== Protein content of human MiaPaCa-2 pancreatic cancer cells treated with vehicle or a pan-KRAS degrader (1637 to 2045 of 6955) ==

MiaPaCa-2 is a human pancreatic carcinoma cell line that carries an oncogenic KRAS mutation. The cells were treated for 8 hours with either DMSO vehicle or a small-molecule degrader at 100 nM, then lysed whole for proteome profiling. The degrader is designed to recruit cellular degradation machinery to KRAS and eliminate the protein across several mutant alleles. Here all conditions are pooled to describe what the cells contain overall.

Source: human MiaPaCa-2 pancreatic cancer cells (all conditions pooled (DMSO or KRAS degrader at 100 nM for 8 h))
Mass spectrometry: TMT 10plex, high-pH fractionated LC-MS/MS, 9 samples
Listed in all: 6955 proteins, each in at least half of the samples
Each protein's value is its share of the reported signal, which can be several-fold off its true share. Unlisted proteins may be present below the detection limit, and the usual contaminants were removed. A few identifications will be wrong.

Rank,Gene,Accession,Share (ppm)
1637,UBE2N/UBE2NL,P61088,170
1638,ERBIN,Q96RT1,170
1639,CBX1,P83916,170
1640,ARFGAP3,Q9NP61,170
1641,PSD3,Q9NYI0,170
1642,STK24,Q9Y6E0,170
1643,PGLS,O95336,170
1644,NIFK,Q9BYG3,170
1645,LSM14A,Q8ND56,170
1646,MT1X,P80297,170
1647,MAP2K3,P46734,170
1648,HIBADH,P31937,160
1649,PAPSS1,O43252,160
1650,NELFB,Q8WX92,160
1651,NOSIP,Q9Y314,160
1652,ABHD10,Q9NUJ1,160
1653,PTK2,Q05397,160
1654,EIF1,P41567,160
1655,RPS20,P60866,160
1656,SREK1,Q8WXA9,160
1657,NUP210,Q8TEM1,160
1658,NOM1,Q5C9Z4,160
1659,KIDINS220,Q9ULH0,160
1660,EPB41,P11171,160
1661,ERAP1,Q9NZ08,160
1662,TP53I3,Q53FA7,160
1663,GTF3C3,Q9Y5Q9,160
1664,NSRP1,Q9H0G5,160
1665,RPS6KA1,Q15418,160
1666,DCXR,Q7Z4W1,160
1667,CAV1,Q03135,160
1668,THADA,Q6YHU6,160
1669,ARFGEF2,Q9Y6D5,160
1670,RBBP5,Q15291,160
1671,DRG2,P55039,160
1672,PSAP,P07602,160
1673,SNRNP40,Q96DI7,160
1674,SPAST,Q9UBP0,160
1675,GIPC1,O14908,160
1676,SPAG5,Q96R06,160
1677,MRPS7,Q9Y2R9,160
1678,HMOX2,P30519,160
1679,RSF1,Q96T23,160
1680,RPRD1B,Q9NQG5,160
1681,PSMB7,Q99436,160
1682,CORO1B,Q9BR76,160
1683,SCYL2,Q6P3W7,160
1684,ADGRE5,P48960,160
1685,NAPG,Q99747,160
1686,SEC22B,O75396,160
1687,POLR1B,Q9H9Y6,160
1688,FKBP15,Q5T1M5,160
1689,KRR1,Q13601,160
1690,GPKOW,Q92917,160
1691,CBFB,Q13951,160
1692,ITGA6,P23229,160
1693,CWF19L1,Q69YN2,160
1694,SVIL,O95425,160
1695,MRPL19,P49406,160
1696,UTP4,Q969X6,160
1697,TACC3,Q9Y6A5,160
1698,FTH1,P02794,160
1699,USP47,Q96K76,160
1700,POLE,Q07864,160
1701,PCCB,P05166,160
1702,NDRG3,Q9UGV2,160
1703,INTS1,Q8N201,160
1704,PDCD4,Q53EL6,160
1705,ATP2C1,P98194,160
1706,UBE2C,O00762,160
1707,ATXN2,Q99700,160
1708,SPG7,Q9UQ90,160
1709,POP1,Q99575,160
1710,SHMT1,P34896,160
1711,HELZ2,Q9BYK8,160
1712,SAR1A,Q9NR31,160
1713,CUL4A,Q13619,160
1714,PTGES2,Q9H7Z7,160
1715,CCZ1/CCZ1B,P86791,160
1716,DNAJC9,Q8WXX5,160
1717,NLE1,Q9NVX2,160
1718,NDUFS2,O75306,160
1719,SNRPA1,P09661,160
1720,RIPK1,Q13546,160
1721,BPNT1,O95861,160
1722,MIPEP,Q99797,160
1723,TTF2,Q9UNY4,160
1724,PURA,Q00577,160
1725,PDCL3,Q9H2J4,160
1726,HDGFL2,Q7Z4V5,160
1727,MRPS22,P82650,160
1728,CUX1,P39880,160
1729,STXBP1,P61764,160
1730,PSMD4,P55036,160
1731,TIMM50,Q3ZCQ8,160
1732,TSFM,P43897,160
1733,AKT1,P31749,160
1734,ZMYM4,Q5VZL5,160
1735,CLTA,P09496,160
1736,NFAT5,O94916,160
1737,TMED2,Q15363,160
1738,TIPRL,O75663,160
1739,PCNT,O95613,160
1740,DDX20,Q9UHI6,160
1741,ME1,P48163,160
1742,GALK1,P51570,150
1743,LBR,Q14739,150
1744,PRPS1,P60891,150
1745,PRKAR1A,P10644,150
1746,ACSL4,O60488,150
1747,PTPA,Q15257,150
1748,TXNDC12,O95881,150
1749,CIRBP,Q14011,150
1750,GNA11,P29992,150
1751,PPIL4,Q8WUA2,150
1752,UBQLN1,Q9UMX0,150
1753,CLNS1A,P54105,150
1754,NUDCD1,Q96RS6,150
1755,GRWD1,Q9BQ67,150
1756,MKLN1,Q9UL63,150
1757,NQO2,P16083,150
1758,TCAF1,Q9Y4C2,150
1759,GPS1,Q13098,150
1760,TAF6,P49848,150
1761,SHC1,P29353,150
1762,ATL3,Q6DD88,150
1763,BICD2,Q8TD16,150
1764,GOPC,Q9HD26,150
1765,PQBP1,O60828,150
1766,PTCD3,Q96EY7,150
1767,PTK7,Q13308,150
1768,P3H3,Q8IVL6,150
1769,BCCIP,Q9P287,150
1770,STUB1,Q9UNE7,150
1771,VTA1,Q9NP79,150
1772,STK3,Q13188,150
1773,RPA2,P15927,150
1774,BUB1B,O60566,150
1775,H1-10,Q92522,150
1776,CDC23,Q9UJX2,150
1777,TRMT5,Q32P41,150
1778,TFIP11,Q9UBB9,150
1779,CBR3,O75828,150
1780,PURB,Q96QR8,150
1781,PIN1,Q13526,150
1782,LIG1,P18858,150
1783,BRIX1,Q8TDN6,150
1784,WDR5,P61964,150
1785,ALDOC,P09972,150
1786,NHLRC2,Q8NBF2,150
1787,MED23,Q9ULK4,150
1788,TRMT1,Q9NXH9,150
1789,GNB2,P62879,150
1790,PPIE,Q9UNP9,150
1791,TM9SF3,Q9HD45,150
1792,AP3M1,Q9Y2T2,150
1793,RRP1,P56182,150
1794,PRC1,O43663,150
1795,TRMT1L,Q7Z2T5,150
1796,SLIRP,Q9GZT3,150
1797,SEC13,P55735,150
1798,RABGGTA,Q92696,150
1799,RAB18,Q9NP72,150
1800,PRPSAP1,Q14558,150
1801,DCTN4,Q9UJW0,150
1802,URB2,Q14146,150
1803,NF2,P35240,150
1804,DIAPH3,Q9NSV4,150
1805,NUP37,Q8NFH4,150
1806,TWF1,Q12792,150
1807,TRIM24,O15164,150
1808,LARP4B,Q92615,150
1809,ACOX1,Q15067,150
1810,MYDGF,Q969H8,150
1811,EXOC5,O00471,150
1812,USP11,P51784,150
1813,ENAH,Q8N8S7,150
1814,DNAJC11,Q9NVH1,150
1815,ELOB,Q15370,150
1816,UTP15,Q8TED0,150
1817,SNX3,O60493,150
1818,GTF2F2,P13984,150
1819,TPD52,P55327,150
1820,USP36,Q9P275,150
1821,TRNT1,Q96Q11,150
1822,CDC27,P30260,150
1823,NUDT21,O43809,150
1824,NMD3,Q96D46,150
1825,MRPL44,Q9H9J2,150
1826,GET3,O43681,150
1827,CLTB,P09497,150
1828,S100A6,P06703,150
1829,BLVRA,P53004,150
1830,PANK4,Q9NVE7,150
1831,PYCR1,P32322,150
1832,STT3B,Q8TCJ2,150
1833,ARHGEF2,Q92974,150
1834,VAPB,O95292,150
1835,DTX3L,Q8TDB6,150
1836,FOXK1,P85037,150
1837,UPF2,Q9HAU5,150
1838,OSBPL9,Q96SU4,150
1839,METTL3,Q86U44,150
1840,EMG1,Q92979,150
1841,ATG3,Q9NT62,150
1842,TACC1,O75410,150
1843,PRKACA,P17612,150
1844,SDF4,Q9BRK5,150
1845,SEPTIN10,Q9P0V9,150
1846,XRCC1,P18887,150
1847,UBE4A,Q14139,150
1848,THYN1,Q9P016,150
1849,SUN1,O94901,150
1850,CAT,P04040,150
1851,PELP1,Q8IZL8,150
1852,CTH,P32929,150
1853,STRN,O43815,150
1854,EWSR1,Q01844,150
1855,GOLGA2,Q08379,150
1856,AP2S1,P53680,150
1857,SERPINA3,P01011,150
1858,POLDIP3,Q9BY77,150
1859,PSMG2,Q969U7,150
1860,PCDH1,Q08174,150
1861,PSME4,Q14997,150
1862,SNRPB2,P08579,150
1863,ATR,Q13535,150
1864,EXOC4,Q96A65,150
1865,UBE4B,O95155,150
1866,SUCLG1,P53597,150
1867,HMGCS1,Q01581,150
1868,TIA1,P31483,140
1869,NUCB1,Q02818,140
1870,NCBP3,Q53F19,140
1871,PPFIA1,Q13136,140
1872,DDX52,Q9Y2R4,140
1873,SH3GLB2,Q9NR46,140
1874,FAM98B,Q52LJ0,140
1875,ATL2,Q8NHH9,140
1876,CAPZA2,P47755,140
1877,DCAF13,Q9NV06,140
1878,RCOR1,Q9UKL0,140
1879,RAC1,P63000,140
1880,SNU13,P55769,140
1881,KMT2A,Q03164,140
1882,ERCC2,P18074,140
1883,METAP1,P53582,140
1884,NOL9,Q5SY16,140
1885,PRKAA1,Q13131,140
1886,MARK3,P27448,140
1887,AFF4,Q9UHB7,140
1888,LARP7,Q4G0J3,140
1889,CLPTM1L,Q96KA5,140
1890,EMD,P50402,140
1891,RABL6,Q3YEC7,140
1892,ORC3,Q9UBD5,140
1893,TTC4,O95801,140
1894,POFUT1,Q9H488,140
1895,ATM,Q13315,140
1896,METTL13,Q8N6R0,140
1897,AKR1B1,P15121,140
1898,TBC1D9B,Q66K14,140
1899,PAK1IP1,Q9NWT1,140
1900,TRIP13,Q15645,140
1901,AATF,Q9NY61,140
1902,EML2,O95834,140
1903,PHIP,Q8WWQ0,140
1904,FTO,Q9C0B1,140
1905,MRPL15,Q9P015,140
1906,NCLN,Q969V3,140
1907,CTBP2,P56545,140
1908,ABCB7,O75027,140
1909,TBC1D5,Q92609,140
1910,LGALS3BP,Q08380,140
1911,UBFD1,O14562,140
1912,ANKLE2,Q86XL3,140
1913,ABRAXAS2,Q15018,140
1914,XPNPEP1,Q9NQW7,140
1915,PCF11,O94913,140
1916,DDX31,Q9H8H2,140
1917,SNRPC,P09234,140
1918,ANAPC7,Q9UJX3,140
1919,NUDT5,Q9UKK9,140
1920,RNGTT,O60942,140
1921,CLPP,Q16740,140
1922,PTPN23,Q9H3S7,140
1923,FMR1,Q06787,140
1924,THOC3,Q96J01,140
1925,NIPSNAP2,O75323,140
1926,MECP2,P51608,140
1927,AIP,O00170,140
1928,BOP1,Q14137,140
1929,MRPL45,Q9BRJ2,140
1930,COQ5,Q5HYK3,140
1931,HEXIM1,O94992,140
1932,PPIP5K2,O43314,140
1933,ARF6,P62330,140
1934,SNX12,Q9UMY4,140
1935,AK3,Q9UIJ7,140
1936,DDT/DDTL,P30046,140
1937,PELO,Q9BRX2,140
1938,ZFC3H1,O60293,140
1939,CDK12,Q9NYV4,140
1940,GSK3B,P49841,140
1941,RSU1,Q15404,140
1942,FLAD1,Q8NFF5,140
1943,ATP5MG,O75964,140
1944,BCL2L2,Q92843,140
1945,TAOK1,Q7L7X3,140
1946,OGFR,Q9NZT2,140
1947,DOCK1,Q14185,140
1948,DDX56,Q9NY93,140
1949,ZCCHC8,Q6NZY4,140
1950,EIF3K,Q9UBQ5,140
1951,TBL1XR1,Q9BZK7,140
1952,COX5A,P20674,140
1953,PDCD10,Q9BUL8,140
1954,DLG1,Q12959,140
1955,ASS1,P00966,140
1956,SLC25A15,Q9Y619,140
1957,YBX3,P16989,140
1958,PRIM2,P49643,140
1959,ZMAT2,Q96NC0,140
1960,SCAF8,Q9UPN6,140
1961,EEFSEC,P57772,140
1962,TUBG1,P23258,140
1963,BRAT1,Q6PJG6,140
1964,RBM34,P42696,140
1965,CTSC,P53634,140
1966,CDKAL1,Q5VV42,140
1967,NCAPG2,Q86XI2,140
1968,SDAD1,Q9NVU7,140
1969,PLRG1,O43660,140
1970,RFC5,P40937,140
1971,DNAJA3,Q96EY1,140
1972,OGFOD1,Q8N543,140
1973,DENND4C,Q5VZ89,140
1974,DPYSL5,Q9BPU6,140
1975,TM9SF4,Q92544,140
1976,TAF15,Q92804,140
1977,GPATCH8,Q9UKJ3,140
1978,UBAP2,Q5T6F2,140
1979,PPP1R7,Q15435,140
1980,NELFA,Q9H3P2,140
1981,HSP90AB2P,Q58FF8,140
1982,CHD1L,Q86WJ1,140
1983,CCNB1,P14635,140
1984,MRPL47,Q9HD33,140
1985,RAP2B,P61225,140
1986,EIF2B1,Q14232,140
1987,EIF4A2,Q14240,140
1988,PFDN2,Q9UHV9,140
1989,UPF3B,Q9BZI7,140
1990,SARS2,Q9NP81,140
1991,YTHDF3,Q7Z739,140
1992,H1-3,P16402,130
1993,GNAS,P63092,130
1994,CNOT3,O75175,130
1995,MARCKSL1,P49006,130
1996,FIGNL1,Q6PIW4,130
1997,AASDHPPT,Q9NRN7,130
1998,UBQLN4,Q9NRR5,130
1999,CFL2,Q9Y281,130
2000,IFIT3,O14879,130
2001,CHP1,Q99653,130
2002,RPL36,Q9Y3U8,130
2003,VCPIP1,Q96JH7,130
2004,ATAD2,Q6PL18,130
2005,DNAJC3,Q13217,130
2006,WDR62,O43379,130
2007,DBT,P11182,130
2008,LYPLA2,O95372,130
2009,BAG2,O95816,130
2010,PPAN,Q9NQ55,130
2011,PSME3IP1,Q9GZU8,130
2012,GINS4,Q9BRT9,130
2013,SUMO1,P63165,130
2014,PEPD,P12955,130
2015,MPRIP,Q6WCQ1,130
2016,AAK1,Q2M2I8,130
2017,PI4K2A,Q9BTU6,130
2018,VAC14,Q08AM6,130
2019,FNBP1L,Q5T0N5,130
2020,AARS2,Q5JTZ9,130
2021,CMAS,Q8NFW8,130
2022,MYG1,Q9HB07,130
2023,CAMK1,Q14012,130
2024,ZC3H4,Q9UPT8,130
2025,UBE2L3,P68036,130
2026,ZC3H13,Q5T200,130
2027,REEP5,Q00765,130
2028,UBE2M,P61081,130
2029,IRF2BP1,Q8IU81,130
2030,POLDIP2,Q9Y2S7,130
2031,BLVRB,P30043,130
2032,SUGP1,Q8IWZ8,130
2033,RPL7L1,Q6DKI1,130
2034,ENDOG,Q14249,130
2035,TOPBP1,Q92547,130
2036,HSPBP1,Q9NZL4,130
2037,FHL2,Q14192,130
2038,CLPB,Q9H078,130
2039,PPP1CB,P62140,130
2040,UBA5,Q9GZZ9,130
2041,AGO2,Q9UKV8,130
2042,DTYMK,P23919,130
2043,LARP4,Q71RC2,130
2044,ARMC6,Q6NXE6,130
2045,ACSF3,Q4G176,130